## Caenorhabditis elegans let-711 (CCR4-NOT transcription complex subunit let-711)

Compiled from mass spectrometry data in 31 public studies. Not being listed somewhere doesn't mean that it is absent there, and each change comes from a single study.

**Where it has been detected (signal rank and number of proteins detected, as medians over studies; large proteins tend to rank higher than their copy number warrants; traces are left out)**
• young adult  #550 of 4900 (3 studies, 130 to 1400)
• embryo  #360 of 1900 (1 study)
• gonad  #440 of 2500 (1 study)
• whole animal  #720 of 4700 (4 studies, 400 to 1500)
• dauer larva  #880 of 3100 (1 study)
• larva  #930 of 3300 (1 study)
• whole body  #1200 of 5100 (8 studies, middle half 890 to 1500)
• whole organism  #1200 of 4100 (6 studies, 920 to 1900)
• L4 larva  #1500 of 6000 (1 study)
• whole worm  #780 of 1400 (1 study)
• gravid adult  #1400 of 3400 (1 study)
• adult worm  #1200 of 2100 (1 study)

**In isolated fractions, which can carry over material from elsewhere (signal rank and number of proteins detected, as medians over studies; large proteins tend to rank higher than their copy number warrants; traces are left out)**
• whole animal, insoluble fraction  #490 of 3900 (1 study)
• L4 larva, mitochondria  #850 of 5900 (1 study)
• whole animal, polysomes  #700 of 2900 (1 study)

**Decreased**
• added Sip1 vs no added chaperone, in soluble fraction of lysate from non-synchronized hsp-17 deletion Caenorhabditis elegans heated at 37 °C: 2.4× (n=4)
• daf-2(e1370) vs wild type, both at day 15 of adulthood, in whole adult C. elegans worms: 2.7× (n=4)

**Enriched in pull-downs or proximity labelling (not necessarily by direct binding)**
• MEG-1::GFP pull-down vs untagged N2 control, in anti-GFP pull-downs from embryos of Caenorhabditis elegans: 3.8× (n=2)
• GCN-1 pull-down vs N2 control, in GFP-Trap pull-downs from Caenorhabditis elegans: quantified only in GCN-1 IP (n=3)
• Sip1 pull-down vs pre-immune serum control, at 20 °C, in antiserum co-immunoprecipitations from lysate of mixed-stage Caenorhabditis elegans worms: 3.2× (n=3)
• Hsp16.2 pull-down vs pre-immune serum control, at 20 °C, in antiserum co-immunoprecipitations from lysate of mixed-stage Caenorhabditis elegans worms: 4.1× (n=3)
• Sip1 pull-down vs pre-immune serum control, at 37 °C, in antiserum co-immunoprecipitations from lysate of mixed-stage Caenorhabditis elegans worms: 3.8× (n=3)
• Hsp16.2 pull-down vs pre-immune serum control, at 37 °C, in antiserum co-immunoprecipitations from lysate of mixed-stage Caenorhabditis elegans worms: 3.7× (n=3)
• SUTU-7::TurboID pull-down vs SEC-61.B TurboID control, in streptavidin pull-downs of biotinylated proteins from whole L4/young adult Caenorhabditis elegans MP3 strain: 6.1× (n=3)

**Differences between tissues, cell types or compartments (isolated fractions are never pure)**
• gonad vs intestine, single-worm tissue, in Caenorhabditis elegans: 25× higher (n=6)
• gonad vs intestine, tissue pooled from five worms, in Caenorhabditis elegans: 7.6× higher (n=4)
• gonad vs intestine, in Caenorhabditis elegans: 44× higher (n=3)